Slmap Sarcolemmal membrane-associated protein, Rattus norvegicus

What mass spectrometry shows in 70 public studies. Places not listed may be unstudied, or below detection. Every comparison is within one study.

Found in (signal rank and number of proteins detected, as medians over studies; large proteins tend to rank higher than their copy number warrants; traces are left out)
- Sertoli cells; #180 of 4400 (1 study)
- atrial cardiomyocytes; #180 of 4400 (1 study)
- left ventricle; #370 of 5400 (1 study)
- cardiomyocytes; #300 of 3500 (4 studies, 160 to 380)
- right atrium; #410 of 5700 (1 study)
- left atrium; #420 of 5600 (1 study)
- colon; #300 of 1800 (1 study)
- right ventricle; #460 of 3200 (2 studies, 370 to 540)
- heart ventricle; #380 of 2100 (1 study)
- heart left ventricle; #480 of 3400 (3 studies, 200 to 490)
- retina; #280 of 690 (1 study)
- heart; #520 of 2100 (13 studies, middle half 460 to 690)
- bone marrow mesenchymal stromal cells; #1000 of 7300 (1 study)
- muscle; #460 of 1400 (1 study)
- cardiomyocyte-neuron co-culture; #620 of 2500 (1 study)
- spermatocytes; #980 of 4300 (1 study)
- R28 cells; #1000 of 4200 (1 study)
- primitive heart tube; #1400 of 7100 (1 study)
- blood; #650 of 1400 (1 study)
- cardiac fibroblasts; #960 of 2800 (1 study)
- spermatids; #1400 of 4200 (1 study)
- lateral septum; #1300 of 3800 (1 study)
- testis; #1200 of 3000 (4 studies, 920 to 1600)
- frontal cortex; #1700 of 5800 (2 studies, 1500 to 1900)
- hippocampus; #2000 of 6800 (4 studies, 860 to 4100)
- skeletal muscle; #1200 of 2600 (2 studies, 780 to 1700)
- nucleus accumbens; #1900 of 5900 (2 studies, 1400 to 2300)
- medial prefrontal cortex; #1600 of 4500 (1 study)
- spinal cord; #2000 of 6200 (3 studies, 580 to 2300)
- lung; #1800 of 5100 (3 studies, 1500 to 2100)
- neurointermediate lobe of pituitary; #2300 of 7400 (2 studies, 2000 to 2500)
- cerebral cortex; #2000 of 3900 (1 study)
- brain; #1900 of 3500 (3 studies, 1500 to 3800)
- INS-1 832/13 cells; #1800 of 3200 (1 study)
- spleen; #1700 of 2600 (1 study)
- glomerulus; #2800 of 6200 (1 study)
- medial amygdala; #2500 of 4500 (1 study)
- prostate; #2400 of 3900 (1 study)
- submandibular gland; #2600 of 4700 (1 study)
- cortical neurons; #2700 of 4700 (1 study)
- heart primordium; #3700 of 7200 (1 study)
- kidney tubules; #3500 of 5900 (1 study)
- trigeminal ganglion; #3300 of 4800 (1 study)
- kidney; #4200 of 7300 (3 studies, 3400 to 4300)
- cerebellum molecular layer; #3600 of 5100 (1 study)
- INS-1E cells; #5200 of 10000 (1 study)
- NR8383 cells; #4000 of 6000 (1 study)

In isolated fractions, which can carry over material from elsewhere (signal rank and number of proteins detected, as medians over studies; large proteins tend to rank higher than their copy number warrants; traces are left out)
- spermatids, manchette; #110 of 1700 (1 study)
- right ventricle, mitochondria; #160 of 2500 (1 study)
- cardiomyocytes, membranes and myofilaments; #160 of 1500 (1 study)
- frontal cortex, synaptosomes; #1100 of 6700 (1 study)
- L6 myoblasts, membranes; #1100 of 6200 (1 study)
- liver, microsomes; #1100 of 5400 (1 study)

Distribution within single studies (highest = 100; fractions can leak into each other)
- heart 100, skeletal muscle 28, testis 27, lung 9, down to liver 3
- testis 100, skeletal muscle 72, lung 55, kidney 25
- fractions of INS-1E cells: membranes 100, whole 41, nucleus 34, cytoplasm 5

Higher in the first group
- myocardial infarction vs sham operation, 15 days after operation — heart tissue of rats — 1.6-fold (n=3)
- 15 days vs day of myocardial infarction, untreated — heart tissue of rats — 1.7-fold (n=3)

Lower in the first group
- TNBS-induced ulcerative colitis vs untreated control — colon tissue of rats — 1.6-fold (n=3)
- Tbx18 transduction vs GFP transduction — neonatal rat ventricular myocytes in culture — 1.3-fold (n=5)

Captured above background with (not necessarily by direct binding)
- biotinylated (+H2O2) vs non-activated (-H2O2) Cavβ2b-APEX2 pull-down — streptavidin pull-downs from adult rat cardiomyocytes expressing Cavβ2b-V5-APEX2, treated with biotin-phenol — quantified only in with H2O2 (n=3)

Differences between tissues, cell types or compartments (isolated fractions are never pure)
- cardiac fibroblasts vs cardiomyocytes — Rattus norvegicus — 5.5-fold lower (n=3)
- cytoplasm vs total lysate — Rattus norvegicus INS-1E cells — 11-fold lower (n=3)
- membrane fraction vs total lysate — Rattus norvegicus INS-1E cells — 2-fold higher (n=3)
- lung vs kidney — Rattus norvegicus — 1.9-fold higher (n=4)
- skeletal muscle vs heart — Rattus norvegicus — 2.9-fold lower (n=8, technical repeats)
- leg muscle vs kidney — Rattus norvegicus — 3.1-fold higher (n=4)
- testis vs kidney — Rattus norvegicus — 3.9-fold higher (n=4)

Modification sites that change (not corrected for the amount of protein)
- S478 phosphorylation (P0C219): thapsigargin vs untreated — differentiated rat L6 myotubes — 4.6-fold higher (n=4)